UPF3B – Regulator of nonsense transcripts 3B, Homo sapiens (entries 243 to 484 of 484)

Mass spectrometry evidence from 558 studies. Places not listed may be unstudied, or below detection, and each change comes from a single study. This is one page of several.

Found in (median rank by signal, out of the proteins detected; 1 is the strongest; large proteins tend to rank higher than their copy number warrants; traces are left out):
- BT-474 cells — no. 4000 of 7300 (2 studies, 2600 to 5300)
- hTERT RPE-1 cells — no. 4100 of 7800 (2 studies, 3200 to 5000)
- luminal progenitor cells — no. 3500 of 5800 (1 study)
- iPSC-derived dopaminergic neurons — no. 4300 of 8800 (1 study)
- HPAF-II cells — no. 3300 of 4900 (1 study)
- MDA-MB-231-LM2 cells — no. 3500 of 5600 (1 study)
- THP-1 cells (Homo sapiens with Semliki Forest virus) — no. 3300 of 4900 (1 study)
- LM3 cells — no. 3400 of 5300 (1 study)
- DAOY cells — no. 3600 of 5900 (2 studies, 3200 to 4000)
- LPS141 cells — no. 3800 of 6600 (1 study)
- Huh7 cells (Homo sapiens with SARS coronavirus) — no. 3800 of 6500 (1 study)
- PSN1 cells — no. 4400 of 8900 (1 study)
- OCI-AML5 cells — no. 3600 of 5900 (1 study)
- MD55A3 cells — no. 4100 of 7700 (1 study)
- MM6 cells — no. 3600 of 5900 (1 study)
- CD4+CCR6+ T cells — no. 3300 of 5000 (1 study)
- neutrophils — no. 3400 of 5000 (1 study)
- SK-MEL-28 cells — no. 4900 of 11000 (1 study)
- temporal cortex — no. 3500 of 5300 (1 study)
- Huh7 cells (Homo sapiens with MERS coronavirus) — no. 4000 of 6900 (1 study)
- GP2d cells — no. 3800 of 6200 (1 study)
- A431 cells — no. 4300 of 7900 (1 study)
- Burkitt lymphoma tumor — no. 3300 of 4900 (1 study)
- lentoid bodies — no. 4500 of 8700 (1 study)
- SaOS-2 cells — no. 4000 of 7000 (1 study)
- induced neurons — no. 4200 of 7600 (3 studies, 2900 to 4900)
- MCF7 and T47D cells — no. 4200 of 7400 (1 study)
- midbrain organoids — no. 3800 of 6300 (1 study)
- differentiated neural progenitor cells — no. 3700 of 5900 (1 study)
- iPSC-derived astrocytes (Homo sapiens with JC polyomavirus) — no. 4200 of 7600 (1 study)
- NIH:OVCAR-3 cells — no. 3400 of 4900 (1 study)
- breast — no. 3700 of 5900 (1 study)
- colorectal cancer organoids — no. 3900 of 6300 (2 studies, 3700 to 4100)
- blastocyst — no. 3700 of 5800 (1 study)
- Huh7 cells — no. 4200 of 7500 (8 studies, middle half 3900 to 4600)
- medulloblastoma — no. 4300 of 7700 (2 studies, 3700 to 4900)
- skin fibroblasts — no. 3700 of 5700 (3 studies, 1900 to 5900)
- retinal pigment epithelium — no. 4200 of 7100 (1 study)
- iPSC-derived cardiac cells — no. 4100 of 6800 (1 study)
- kidney tubular epithelial cells — no. 4700 of 9200 (1 study)
- cortical organoids — no. 3700 of 5500 (2 studies, 3400 to 3900)
- GSC456 glioblastoma stem cells — no. 4100 of 7000 (1 study)
- THP-1 macrophages — no. 3700 of 5500 (3 studies, 3200 to 3800)
- pancreatic neuroendocrine neoplasm — no. 4100 of 7000 (1 study)
- BLM cells — no. 4400 of 7700 (1 study)
- memory T cells — no. 3700 of 5500 (1 study)
- foreskin fibroblasts — no. 4200 of 7200 (1 study)
- U-87 MG cells — no. 4400 of 7900 (2 studies, 4300 to 4500)
- SK-MEL-2 cells — no. 4000 of 6600 (1 study)
- liver metastasis — no. 4200 of 7000 (1 study)
- mesenchymal stem cells — no. 4100 of 6900 (2 studies)
- choroid plexus organoids — no. 4000 of 6300 (1 study)
- HEL cells — no. 3700 of 5500 (1 study)
- valve interstitial cells — no. 4400 of 7600 (1 study)
- NCI-H1975 cells — no. 4500 of 7900 (1 study)
- cholangiocytes — no. 4400 of 7500 (1 study)
- EA.hy926 cells — no. 4500 of 7900 (2 studies, 2800 to 6100)
- giant cell tumor of bone cells — no. 4200 of 7000 (1 study)
- T47D cells — no. 3900 of 5800 (2 studies, 3200 to 4500)
- PNT1A cells — no. 3700 of 5300 (1 study)
- fibroblasts — no. 4300 of 7300 (3 studies, 3800 to 4600)
- HUVEC — no. 4700 of 8500 (3 studies, 2900 to 5300)
- pancreatic islets — no. 4200 of 6900 (1 study)
- RCC4 cells — no. 4100 of 6300 (1 study)
- monocyte-derived macrophages — no. 3900 of 5800 (1 study)
- iPSC-derived microglia — no. 4100 of 6500 (1 study)
- synovial membrane — no. 4300 of 7000 (1 study)
- colon organoids — no. 4400 of 7500 (1 study)
- cultured cancer cells — no. 4700 of 8300 (1 study)
- OECM-1 cells — no. 4200 of 6700 (1 study)
- skin tumor — no. 4100 of 6500 (1 study)
- articular chondrocytes — no. 4400 of 7200 (1 study)
- pancreatic tumor — no. 4700 of 8200 (2 studies, 4300 to 5100)
- MCF10A cells — no. 4300 of 6800 (4 studies, 3800 to 4800)
- SK-N-BE(2) cells (Homo sapiens with Human alphaherpesvirus 3) — no. 3900 of 5600 (1 study)
- ovarian tumor — no. 4800 of 8100 (2 studies, 4400 to 5100)
- Hep3B2.1-7 cells — no. 4300 of 6600 (1 study)
- lung — no. 5200 of 9800 (2 studies, 5200 to 5300)
- MelJuSo cells — no. 4300 of 6700 (1 study)
- brain endothelial cells — no. 4900 of 8500 (1 study)
- fibroblasts (Homo sapiens with Human betaherpesvirus 5) — no. 4400 of 6900 (1 study)
- BJ-5ta cells — no. 4300 of 6400 (1 study)
- NCI-H2030 cells — no. 4200 of 6200 (1 study)
- Calu-3 cells (Homo sapiens with Severe acute respiratory syndrome coronavirus 2) — no. 4600 of 7400 (3 studies, 3200 to 5000)
- exocrine pancreas — no. 4400 of 6700 (1 study)
- umbilical vein endothelial cells — no. 4400 of 6500 (1 study)
- aortic endothelial cells — no. 5000 of 8600 (1 study)
- A-498 cells — no. 4700 of 7400 (1 study)
- pericytes (Homo sapiens with Severe acute respiratory syndrome coronavirus 2) — no. 4400 of 6500 (1 study)
- LNCaP cells — no. 4500 of 6700 (3 studies, 2500 to 4700)
- pericytes (Homo sapiens with Human immunodeficiency virus 1 with Severe acute respiratory syndrome coronavirus 2) — no. 4400 of 6500 (1 study)
- kidney endothelial cells — no. 5100 of 8500 (1 study)
- bone marrow mesenchymal stem cells — no. 4600 of 7100 (1 study)
- SK-MEL-147 cells — no. 4900 of 8000 (1 study)
- iPSC-derived endothelial cells — no. 4600 of 6700 (1 study)
- osteoblasts — no. 4700 of 7100 (1 study)
- placenta barrier model — no. 4700 of 7200 (1 study)
- metastatic pancreatic ductal adenocarcinoma tumor — no. 4700 of 7000 (1 study)
- BE(2)-C cells — no. 4900 of 7400 (1 study)
- liver — no. 4900 of 7500 (2 studies, 4800 to 5000)
- Ewing sarcoma cells — no. 4900 of 7300 (1 study)
- lung endothelial cells — no. 5300 of 8500 (1 study)
- Calu-3 cells — no. 5000 of 7400 (2 studies)
- MFM223 and MDA-MB-231 cells — no. 4800 of 6900 (1 study)
- endothelial colony forming cells — no. 5400 of 8300 (1 study)
- liver endothelial cells — no. 5500 of 8400 (1 study)
- blood outgrowth endothelial cells — no. 5500 of 8300 (1 study)
- cardiac endothelial cells — no. 5500 of 8400 (1 study)
- SU.86.86 cells — no. 5500 of 7900 (1 study)
- SW1463 cells — no. 5800 of 8600 (1 study)
- colorectal tumor — no. 6500 of 10000 (1 study)

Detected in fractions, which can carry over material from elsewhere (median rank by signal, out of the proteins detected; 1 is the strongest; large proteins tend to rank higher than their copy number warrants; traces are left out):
- HEK293F cells, sucrose cushion pellet — no. 440 of 2000 (1 study)
- HEK293T cells, microsomes — no. 1100 of 6400 (1 study)
- MDA-MB-231 cells, cytosol — no. 980 of 4200 (1 study)
- HEK293 cells, nucleoplasm — no. 1000 of 4000 (1 study)
- HEK293T cells, extracellular vesicles — no. 1100 of 4200 (1 study)
- naive pluripotent stem cells, chromatin — no. 1600 of 5600 (1 study)
- fibroblasts, organelles (Homo sapiens with Murine respirovirus) — no. 2000 of 6700 (1 study)

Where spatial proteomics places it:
- nucleus — U2OS cells, NCI-H1975 cells, NCI-H2009 cells, HEK293 cells, CFBE41o- cells
- high-density nucleosol, including ribosome — HCC827 cells, MCF7 cells, NCI-H322 cells, U251 cells

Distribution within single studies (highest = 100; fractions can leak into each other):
- haematopoietic and lymphoid cancer cell lines 100, large intestine cancer cell lines 51, stomach cancer cell lines 43, lung cancer cell lines 41, down to pleura cancer cell lines 20
- BT-549 cells 100, HCC1954 cells 90, HCC70 cells 84, MCF7 cells 84, down to SK-BR-3 cells 51
- BT-20 cells 100, HCC38 cells 87, MDA-MB-157 cells 77, HCC1143 cells 70, down to T47D cells 42
- MDA-MB-468 cells 100, HCC1937 cells 44, BT-549 cells 37, HCC1599 cells 33, down to HCC2157 cells 22
- embryoid bodies 100, induced pluripotent stem cells 99, foreskin fibroblasts 44
- HT-29 cells 100, induced pluripotent stem cells 94, RKO cells 55
- embryonic stem cells 100, embryoid bodies 84, foreskin fibroblasts 40
- UT-7 cells 100, U-937 cells 87, RS4;11 cells 80, HEL92.1.7 cells 77, down to OCI-AML5 cells 37
- COR-L24 cells 100, KYSE-270 cells 96, TT cells 23, SU.86.86 cells 22
- induced pluripotent stem cells 100, iPSC-derived endothelial cells 23, HUVEC 21
- HEK293T cells 100, Jurkat cells 49, SK-N-AS cells 34, CAL-33 cells 29
- HEK293T cells 100, HCT116 cells 49, RPE1 cells 42, U2OS cells 38
- HLE cells 100, SNU-387 cells 94, PH5CH hepatocytes 94, HLF cells 91, down to HepG2 cells 44
- K562 cells 100, Jurkat cells 97, A431 cells 73, MCF7 cells 71, down to NCI-H2030 cells 43
- AsPC-1 cells 100, PANC-1 cells 98, MIA PaCa-2 cells 94, Panc 10.05 cells 52, down to HPAC cells 44
- PH5CM-LTb1 cells 100, PH5CH-LTm cells 94, HLE cells 77, PH5CH cells 72, down to HepG2 cells 34
- fractions of neural stem cells: nucleus 100, whole 44, cytosol 35
- K562 cells 100, MOLM-16 cells 88, NOMO-1 cells 37
- fractions of HEK293T cells: whole 100, microsomes 78, REEP5-positive ER membrane vesicles 51

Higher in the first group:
- human A375 melanoma cells | vemurafenib (24 h) vs untreated | 1.6× (n=3)
- human Calu-3 cells | SARS-CoV-2 infection (24 h) vs mock | 1.3× (n=3)
- cultured human cells | covalent PIN1 inhibitor CL41 vs DMSO | 1.3× (n=2)
- patient-derived GNS166 glioma stem cells cultured as adherent neural stem cell cultures | 5 µM FRB44 vs untreated | 1.6× (n=4)
- human HEK293 wild-type cells | hypoxia (1% O2, 1 week) vs normoxia (21% O2) | 1.6× (n=3)
- human HMC3 microglial cells | narciclasine (24 h) vs DMSO | 1.9× (n=3)
- human induced pluripotent stem cells 201B7 vs human dermal fibroblasts HDF1388 in culture | iPSC 201B7 vs parental dermal fibroblasts | 3.5× (n=3)
- immortalized human KM155C25 skeletal muscle satellite cells | differentiation day 4 (96 h) vs proliferating myoblasts (day -1) | 1.3× (n=3)
- liver tissue from patients with hepatocellular carcinoma | hepatocellular carcinoma tumor vs adjacent non-tumor tissue | 1.8× (n=124)
- human MCF-7 breast cancer cells | FGF2 (24 h) vs control | 1.8× (n=3)
- human MCF7 breast cancer cells | long-term estrogen-deprived (LTED) vs parental, both serum-starved and unstimulated | 1.6× (n=3)
- human PaTu-8902 pancreatic cancer cells | 5 uM brequinar (7 days) vs DMSO | 1.4× (n=3)
- human SUM159 breast cancer cells | MZ1-resistant vs parental | 1.6× (n=4)
- human U1 promonocytic cells latently infected with HIV-1 | DON vs untreated | 1.3× (n=3)
- human U1 promonocytic cells latently infected with HIV-1 | DON plus prostratin vs untreated | 1.4× (n=3)
- human U251 glioblastoma cells under continuous temozolomide treatment | temozolomide for 6 days vs untreated | 1.7× (n=5)
- human U937 promonocytic cells | DON vs untreated | 1.4× (n=3)

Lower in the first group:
- human 22Rv1 prostate cancer cells vs human RWPE-1 benign prostate epithelial cells | 22Rv1 prostate cancer cells vs benign RWPE-1 cells, both in MEM | 2× (n=3)
- human clear cell renal cell carcinoma (ccRCC) cell line cells | STBD1 siRNA knockdown vs control siRNA | 1.7× (n=3)
- human cerebral organoids derived from stem cells | day 43 vs day 0 of differentiation | 1.4× (n=4)
- 10-week cortical organoids differentiated from human induced pluripotent stem cells vs human induced pluripotent stem cells (UCLiOO017-A-1 line) | cortical organoids (IDMA medium) vs undifferentiated iPSCs | 2.4× (n=3)
- human HCC827 lung adenocarcinoma cells | gefitinib-resistant HCC827/GR vs parental HCC827 | 1.5× (n=3)
- human HEK293T cells | POMGNT1 knockout vs wild type | 2.5× (n=5)
- CD34-positive hematopoietic stem cells from mobilized peripheral blood of healthy donors, expanded in vitro | 14 days on 2D polystyrene vs day 0 | 1.6× (n=4)
- CD34-positive hematopoietic stem cells from mobilized peripheral blood of healthy donors, expanded in vitro | 14 days on 3D PDMS scaffolds vs day 0 | 1.8× (n=4)
- human Hs578T breast cancer cells | CD44 siRNA knockdown vs control | 1.4× (n=3)
- human HT-29 colorectal adenocarcinoma cells | 25 µM mitragynine (24 h) vs DMSO vehicle | 6.1× (n=5)
- human HT-29 colorectal adenocarcinoma cells | 50 µM mitragynine (24 h) vs DMSO vehicle | 2.4× (n=5)
- induced hepatocytes differentiated from human iPSCs in culture vs human induced pluripotent stem cells | induced hepatocytes vs iPSCs, both control | 2.7× (n=5)
- H9 human embryonic stem cells differentiating into induced neurons by NGN2 induction | day 1 vs day 0 of neuronal differentiation | 1.5× (n=2)
- H9 human embryonic stem cells differentiating into induced neurons by NGN2 induction | day 2 vs day 0 of neuronal differentiation | 2.2× (n=2)
- H9 human embryonic stem cells differentiating into induced neurons by NGN2 induction | day 4 vs day 0 of neuronal differentiation | 1.7× (n=2)
- H9 human embryonic stem cells differentiating into induced neurons by NGN2 induction | day 6 vs day 0 of neuronal differentiation | 1.3× (n=2); this study has 4 more such comparisons
- human iPSC-derived NGN2-induced glial-free excitatory neurons (igNeurons) differentiated from iPSCs | 9 days of differentiation vs undifferentiated iPSCs | 2.4× (n=3)
- human iPSC-derived NGN2-induced glial-free excitatory neurons (igNeurons) differentiated from iPSCs | day 40 neurons vs undifferentiated iPSCs | 6.4× (n=3)
- human iPSC-derived cells carrying doxycycline-inducible NGN2, cultured feeder-free | day 7 of neuronal induction vs undifferentiated iPSCs | 1.8× (n=3)
- human iPSC-derived cells carrying doxycycline-inducible NGN2, cultured feeder-free | day 14 of neuronal induction vs undifferentiated iPSCs | 1.8× (n=3)
- human iPSC-derived endothelial cells vs human induced pluripotent stem cells | iPSC-derived endothelial cells (day 21) vs undifferentiated iPSCs | 4.3× (n=3)
- human induced pluripotent stem cells differentiated into keratinocytes in culture | day 17 of differentiation vs day 0 | 2.8× (n=5)
- human KOLF2.1J iPSCs differentiated into neurons in culture | day 7 of neuronal differentiation vs undifferentiated iPSCs | 1.9× (n=5)
- human KOLF2.1J iPSCs differentiated into neurons in culture | day 10 of neuronal differentiation vs undifferentiated iPSCs | 1.7× (n=5)
- human KOLF2.1J iPSCs differentiated into neurons in culture | day 14 of neuronal differentiation vs undifferentiated iPSCs | 1.6× (n=5)
- human KOLF2.1J iPSCs differentiated into neurons in culture | day 21 of neuronal differentiation vs undifferentiated iPSCs | 1.9× (n=5)
- human KOLF2.1J iPSCs differentiated into neurons in culture | day 28 of neuronal differentiation vs undifferentiated iPSCs | 1.8× (n=5)
- human NGN3-inducible iPSC-derived neurons (NGN3m line) differentiated in culture | day 3 vs day 0 of doxycycline-induced NGN3 differentiation | 1.9× (n=3)
- human NGN3-inducible iPSC-derived neurons (NGN3m line) differentiated in culture | day 5 vs day 0 of doxycycline-induced NGN3 differentiation | 3.2× (n=3)
- human NGN3-inducible iPSC-derived neurons (NGN3m line) differentiated in culture | day 5 vs day 3 of doxycycline-induced NGN3 differentiation | 1.5× (n=3)
- human iPSC-derived (KOLF2.1J) neurons differentiated for 21 days | HSV-1 (MOI 0.1, 5 days) vs mock infection | 1.9× (n=3)
- human iPSC-derived (KOLF2.1J) neurons differentiated for 21 days | HSV-1 (MOI 1, 5 days) vs mock infection | 2.7× (n=3)
- human Ff-I01 iPSCs differentiated into hepatocyte-like cells in 2D culture | day 13 of differentiation vs day 0 iPSCs | 1.6× (n=3)
- human Ff-I01 iPSCs differentiated into hepatocyte-like cells in 2D culture | day 17 of differentiation vs day 0 iPSCs | 2.2× (n=2)
- human Ff-I01 iPSCs differentiated into hepatocyte-like cells in 2D culture | day 21 of differentiation vs day 0 iPSCs | 1.5× (n=3)
- human K029A melanoma cells | chronic BRAF-inhibitor resistant vs parental, both DMSO-treated | 1.7× (n=3)
- lysosomes isolated by Lyso-IP from human K562 CRISPRi cells (total lysosomal extract) | ATP6V1E1 knockdown vs non-targeting control | 1.6× (n=3)
- human K562 chronic myeloid leukemia cells and their imatinib-resistant derivative ImR | imatinib-resistant ImR vs parental K562, both drug-free | 1.5× (n=4)
- human LNCaP prostate cancer cells vs human RWPE-1 benign prostate epithelial cells | LNCaP prostate cancer cells vs benign RWPE-1 cells, both in MEM | 2.1× (n=3)
- human MDA-MB-231 breast cancer cells | palbociclib (7 days) vs DMSO, in serum-containing medium | 1.6× (n=2)
- human MDA-MB-231 breast cancer cells | palbociclib (7 days) vs DMSO, serum-free medium for the last 24 h | 1.5× (n=3)
- human PC3 prostate cancer cells vs human RWPE-1 benign prostate epithelial cells | PC3 prostate cancer cells vs benign RWPE-1 cells, both in MEM | 1.5× (n=3)
- human SH-SY5Y neuroblastoma cells | FT671 vs DMSO, undifferentiated | 2.1× (n=3)
- human U-2 OS osteosarcoma cells | 39 °C vs 37 °C in non-silencing control cells | quantified only in control 37 °C (n=4)

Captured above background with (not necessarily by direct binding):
- nuclear extract pull-downs from human diffuse midline glioma cells | CBX2 pull-down vs parental control | 7.9× (n=3)
- streptavidin pull-downs of biotinylated proteins from human Flp-In T-REx 293 cells expressing FLAG-TurboID constructs | FLAG-TurboID-UPF1 vs FLAG-TurboID alone, in wild-type cells | quantified only in UPF1 WT (n=3)
- streptavidin pull-downs of biotinylated proteins from human Flp-In T-REx 293 cells expressing FLAG-TurboID constructs | FLAG-TurboID-UPF1 vs FLAG-TurboID alone, in SMG7 knockout cells | quantified only in UPF1 SMG7 KO (n=3)
- streptavidin pull-downs of biotinylated proteins from human Flp-In T-REx 293 cells expressing FLAG-TurboID constructs | FLAG-TurboID-UPF1 vs FLAG-TurboID alone, in SMG7 knockout cells with SMG5 knockdown | quantified only in UPF1 KO+SMG5 KD (n=3)
- streptavidin pull-downs from human HEK293 cells | EHMT2-BirA*Flag pull-down vs BirA*Flag alone | 6.1× (n=3)
- anti-FLAG pull-downs from human HEK-293 cells | full-length MAGOH pull-down vs anti-FLAG control | quantified only in MAGOH full length (n=3)
- streptavidin pull-downs of biotinylated proteins from human HEK293 Flp-In cells expressing TurboID-RNF10 vs streptavidin pull-downs of biotinylated proteins from human HEK293 Flp-In cells expressing TurboID-eGFP | TurboID-RNF10 (24 h) pull-down vs TurboID-eGFP (6 h induction) pull-down | 2.3× (n=3)
- human 293T cells | organic solvent extraction of cross-linked nucleic acid-protein complexes vs total cell lysate | 3.6× (n=3)
- Af1521 macrodomain pull-downs from human HEK293T cells expressing YFP-PARP14 vs empty control-bead pull-downs from human HEK293T cells expressing YFP-PARP14 | Af1521 beads vs empty beads, with macrodomain 1 mutant PARP14 expressed | 2.5× (n=5, technical repeats)
- anti-FLAG pull-downs from human HEK293T cells transfected with N-terminal Strep-Flag-tagged constructs | CEP70 CC1-2 fragment pull-down vs RAF1 control pull-down | 3.2× (n=6)
- anti-dsRNA antibody pull-downs from RNase T1-treated human HEK293T cell lysate | K1 anti-dsRNA antibody pull-down vs control, after RNase T1 treatment | 4.5× (n=4)
- anti-HA pull-downs from human HEK293T cells transiently expressing HA-tagged proteins | HA-PRRC2B long pull-down vs HA-mCherry control | quantified only in PRRC2B long (n=4)
- GFP-Trap pull-downs from human hTERT-RPE1 cells stably expressing GFP-WDFY2 vs GFP-Trap pull-downs from human hTERT-RPE1 cells stably expressing GFP | GFP-WDFY2 pull-down vs GFP alone | quantified only in GFP-WDFY2 (n=3)
- nucleic acid affinity pull-downs from lysates of human THP-1 cells | poly(I:C) vs poly(C) | 33× (n=4)
- immunoprecipitates from human U2OS cells | MCL1 pull-down vs control IgG, in HUWE1 siRNA cells | quantified only in MCL1 IP, HUWE1 knockdown (n=3)

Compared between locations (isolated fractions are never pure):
- guanidine-HCl extracts of thoracic aortic aneurysm tissue from patients | heparin cation exchange peak vs protein extract | 11× higher (n=4)
- Homo sapiens CD4+ T cells | nucleus vs cytosol, resting cells | 2.1× lower (n=3)
- Homo sapiens CD4+ T cells | membrane/organelle fraction vs cytosol, resting cells | 1.8× lower (n=3)
- Homo sapiens cultured cells | nucleus vs cytoplasm in mock-infected cells | 7.3× higher (n=4)
- Homo sapiens | fibroblasts vs iPSCs | 2.2× lower (n=3)
- Homo sapiens | foreskin fibroblasts vs H9 embryonic stem cells | 1.6× lower (n=3)
- Homo sapiens | foreskin fibroblasts vs HS980 embryonic stem cells | 2.5× lower (n=3)
- Homo sapiens | HepG2 cells vs PH5CH hepatocytes | 2.2× lower (n=3)
- Homo sapiens | HUVECs vs iPSCs | 4.5× lower (n=3)
- sorted cells of the IDH1-mutant astrocytoma-derived line LGG275 after growth factor withdrawal | CD44-negative GLAST-negative oligodendrocyte-like cells vs CD44-positive GLAST-positive astrocyte-like cells | 1.7× higher (n=3)
- human neural stem cells | nucleus vs whole cell input | 2.2× higher (n=4)
- human neural stem cells | nucleus vs cytosol | 2.7× higher (n=4)
- Homo sapiens | RKO cells vs iPSCs | 1.7× lower (n=3)

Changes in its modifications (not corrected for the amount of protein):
- K52 acetylation (Q9BZI7): human HAP1 cells | HDAC3 knockout with catalytically inactive HDAC3 vs wild type | 1.3× higher (n=3)
- S310 phosphorylation (Q9BZI7): human BL-2 Burkitt lymphoma cells | 30 min anti-IgM stimulation vs unstimulated, both with DMSO solvent | 1.3× lower (n=2)
- S310 phosphorylation (Q9BZI7): human Jurkat T cells | activation for 6 h vs unstimulated | 1.7× lower (n=3)
- S310 phosphorylation (Q9BZI7): human Jurkat T cells | activation for 18 h vs unstimulated | 2.1× lower (n=3)
- S310 phosphorylation (Q9BZI7): human SW-480 colorectal adenocarcinoma cells | LB-100 (4 µM, 12 h) vs untreated | 1.6× higher (n=4)
- S325 phosphorylation (Q9BZI7): human BL-2 Burkitt lymphoma cells | 30 min anti-IgM stimulation vs unstimulated, both with DMSO solvent | 1.4× higher (n=2)
- S33 phosphorylation (Q9BZI7): human PANC-1 pancreatic carcinoma cells | vvDD-IL2 vaccinia virus infection vs mock | 3.4× higher (n=4)
- T169 phosphorylation (Q9BZI7): FACS-sorted erythroid cells from in vitro differentiation of human CD34+ hematopoietic stem and progenitor cells | orthochromatic stage vs polychromatophilic stage | 2.7× higher (n=4)
- T169 phosphorylation (Q9BZI7): human HEK293 cells | 14H SGK inhibitor vs DMSO, both with IGF1 | 1.8× lower (n=3)
- T169 phosphorylation (Q9BZI7): human retinal pigment epithelial cells | USP7 inhibitor (4 h) vs untreated | 1.5× higher (n=2)
- T169 phosphorylation (Q9BZI7): human retinal pigment epithelial cells | okadaic acid vs untreated | 1.5× higher (n=3)
- T169 phosphorylation (Q9BZI7): human WTC11 induced pluripotent stem cells in pluripotency medium | hypertonic shock for 5 min vs untreated control | 3.5× lower (n=4)
- T23 phosphorylation (Q9BZI7): human HaCaT cells | 10% serum (10 min) vs untreated | 11× lower (n=4)
- Y442 phosphotyrosine (Q9BZI7): human TMD8 lymphoma cells expressing BTK | pirtobrutinib vs DMSO in wild-type BTK cells | 2.1× lower (n=2)